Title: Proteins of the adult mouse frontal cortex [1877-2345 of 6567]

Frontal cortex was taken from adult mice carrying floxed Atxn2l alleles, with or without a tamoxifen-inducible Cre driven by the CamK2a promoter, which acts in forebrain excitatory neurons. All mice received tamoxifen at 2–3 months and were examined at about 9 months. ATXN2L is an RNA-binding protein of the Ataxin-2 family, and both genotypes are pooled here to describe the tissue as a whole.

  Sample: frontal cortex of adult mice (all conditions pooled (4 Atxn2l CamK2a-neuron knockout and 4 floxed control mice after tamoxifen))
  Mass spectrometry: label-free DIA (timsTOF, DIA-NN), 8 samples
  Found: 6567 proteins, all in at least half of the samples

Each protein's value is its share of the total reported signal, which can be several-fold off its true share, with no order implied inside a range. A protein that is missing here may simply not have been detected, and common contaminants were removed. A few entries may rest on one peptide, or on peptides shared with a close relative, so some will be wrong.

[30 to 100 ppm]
symbol	description	organism
ABCB7		
ABCF3		
ABHD16A		
ACAD8		
ACAD9		
ACADVL		
ACIN1		
ACSL4		
ACSS2		
ADAM11		
ADO		
ADSL		
ADSS1		
AFDN		
AGAP1		
AGFG2		
AGTPBP1		
AHNAK		
AIFM3		
AIP		
AKT1		
ALDH18A1		
AMPD2		
AMT		
ANK1		
ANKFY1		
ANKMY2		
AP1S1		
AP1S2		
AP3M2		
AP3S1		
APEX1		
APLP2		
ARF1		
ARFGEF2		
ARFGEF3		
ARHGAP5		
ARHGEF12		
ARHGEF2		
ARID1B		
ARIH1		
ARMC8		
AS3MT		
ASIC1		
ASL		
ASNS		
ATP5IF1		
ATP6V1G1		
ATRN		
BAG6		
BCAS2		
BEGAIN		
BSDC1		
C11orf68		
C1QL3		
C2CD4C		
CACNA1B		
CADM1		
CALCOCO1		
CALD1		
CAMSAP1		
CAMSAP2		
CAMSAP3		
CAPN2		
CAPN5		
CAT		
CAVIN1		
CBX5		
CCAR1		
CCDC47		
CCDC6		
CCDC92		
CCDC93		
CCM2		
CD2BP2		
CDC34		
CDC42BPA		
CDC42BPB		
CDH2		
CDK5R2		
CELF4		
CERT1		
CHERP		
CHID1		
CHMP7		
CKAP4		
CKM		
CLASP1		
CLDN11		
CLIC1		
CLVS1		
CLYBL		
CNOT1		
CNOT9		
COL4A1		
COMT		
CORO6		
CPLX3		
CPNE1		
CPNE2		
CRELD1		
CRTC1		
CRYZ		
CTNNBIP1		
CTNNBL1		
CUL2		
CYGB		
DAAM1		
DAB2IP		
DAG1		
DAGLA		
DCTN5		
DDX23		
DDX42		
DGKI		
DHODH		
DHRS1		
DHX15		
DIAPH1		
DMXL1		
DNAJA3		
DNAJB6		
DNAJC8		
DOCK3		
DOCK7		
DPP3		
DTX3		
ECI2		
ECPAS		
EDC3		
ELAVL3		
ELMOD1		
EML2		
ENAH		
ERGIC1		
ERI3		
ETHE1		
EXOC3		
EXOC8		
Fam114a2	F1142 protein	Rhegmatorhina hoffmannsi
FAM171A1	Protein FAM171A1 isoform X2	Camelus bactrianus
FAM171A2	Family with sequence similarity 171 member A2	Macaca nemestrina
FAM3C		
FBXO41		
FHL2		
FLNB		
FMNL2		
FN3KRP		
FNBP1		
FNBP1L		
FYN		
G3BP1		
GABRG2		
GART		
GATAD2B		
GCLM		
GGA1		
GGA3		
GLRX5		
GMPR2		
GNG11		
GNS		
GOLPH3		
GPC1		
GPR37L1		
GRK2		
GRM1		
GRM7		
GRM8		
GSTM2		
GSTO1		
GTF2I		
GTPBP1		
GUCY1A2		
HACD3		
HCFC1		
HCN2		
HECTD4		
HECW1		
HEPACAM		
HIP1		
HIP1R		
HMGB2		
HNRNPH1		
HNRNPH3		
HNRNPUL2		
HSCB		
HTRA1		
HTT		
HYCC2		
IARS2		
ILF2		
ILKAP		
IMPDH1		
IPO7		
IPO9		
IQGAP1		
ISYNA1		
ITGAV		
ITGB1		
ITM2B		
ITPK1		
ITSN1		
KALRN		
KARS1		
KCMF1		
KCNB1		
KMT2D		
KSR1		
KTN1		
LAMC1		
LARP1		
LARS1		
LARS2		
LCP1		
LHPP		
LIN7B		
LNPK		
LRPAP1		
LRRC47		
LSM2		
LSM3		
LSM4		
LSM7		
LUC7L3		
LYRM4		
MAEA		
MAP2K2		
MAP4K4		
MAP7D2		
MAP9		
MARK4		
MCCC2		
MCRIP1		
MCTS1		
MECR		
MEF2D		
MIA2		
MLEC		
MMGT1		
MON2		
MRPL15		
MRPS23		
MSI2		
MTMR7		
NAA15		
NCBP1		
NCBP2		
NCKIPSD		
NDEL1		
NDUFA9		
NDUFAF2		
NEDD4L		
NISCH		
NIT2		
NOS1		
NOVA1		
NPLOC4		
NRBP1		
NRDC		
NRXN2		
NT5C		
NT5DC3		
NUDCD2		
NUDT2		
NUMB		
OGFRL1		
OPLAH		
OSBP2		
P4HA1		
PABPC3		
PADI2		
PAF1		
PAIP1		
PAK5		
PARD3		
PCBD2		
PDE4D		
PDK1		
PDK2		
PDP1		
PFAS		
PGBD5		
PGM3		
PGRMC2		
PHKB		
PIANP		
PIK3C3		
PIK3R1		
PIP4P2		
PITPNM2		
PITRM1		
PLCH1		
PLCL2		
PLXND1		
PMPCA		
PNN		
PNP		
PPM1F		
PPM1G		
PPP1R13B		
PPP1R2		
PREX1		
PRICKLE2		
PRKCI		
PRMT8		
PRPF31		
PRPF8		
PRPS2		
PRXL2A		
PTEN		
PTN		
PTPRD		
PTPRN2		
PTPRR		
PYCR1		
PYM1		
RAB12		
RAB3GAP2		
RAB8A		
RABGAP1L		
RABGGTB		
RAE1		
RALGAPA1		
RANBP9		
RAPGEF5		
RASAL2		
RBP1		
RCN1		
RDH14		
REEP2		
RELCH		
REXO2		
RGS7BP		
RGS9		
RIMBP2		
RIMS3		
RNF14		
RO60		
RPS27L		
RSU1		
RTCA		
RTF1		
SACS		
SAG		
SART3		
SCAI		
SCN1A		
SEC23IP		
SEMA7A		
SETD3		
SF1		
SF3A2		
SF3A3		
SGSM1		
SH3GL1		
SH3KBP1		
SHC3		
SHFL		
SLC12A6		
SLC17A6		
SLC25A25		
SLC25A27		
SLC25A46		
SLC32A1		
SLC6A4		
SLC9A1		
SMARCA2		
SMIM12		
SNPH		
SNRPB2		
SNRPE		
SNX16		
SNX27		
SNX3		
SNX5		
SORBS1		
SORCS2		
SORT1		
SPECC1		
SPRYD7		
SRC		
SRM		
SRP14		
SRP54		
SRP9		
SRRM2		
SRSF10		
SRSF4		
SS18L1		
SSR4		
STAU1		
STIM1		
STRN4		
STT3B		
STXBP5		
SUMO3		
SVOP		
SYN3		
SYNE1		
SYT5		
SYVN1		
TAFA2		
TAOK2		
TBCA		
TBCK		
TCERG1		
TECPR1		
TESC		
THNSL1		
TIAL1		
TIAM2		
TIMM50		
TMCO1		
TMEFF2		
TMEM11		
TMEM178A	Transmembrane protein 178A	Apteryx mantelli
tmem263	Cation/H+ exchanger protein 2	Oreochromis niloticus
TMEM30A		
TMEM43		
TMEM9B		
TNK2		
TOM1		
TOP1		
TPD52L1		
TPRG1L		
TRA2B		
TRAPPC9		
TRIAP1		
TRIM46		
TSC22D3		
TTBK1		
TTC1		
TTC9B		
TUSC3		
UBA6		
UBE2B		
UBE2K		
UBL5		
UBXN6		
USP47		
VAMP1		
VAMP4		
VAMP7		
VCPIP1		
VGF		
VIP		
VIPAS39		
VPS13A		
VPS25		
VPS26C		
VPS36		
VPS41		
VPS4A		
VPS4B		
VPS53		
WASF3		
WDFY1		
WDR26		
WDR5		
WDR77		
WFS1		
YARS2		
YLPM1		
ZDHHC5		
ZFYVE1		
ZNF207		
ZNRD2		
ZZEF1		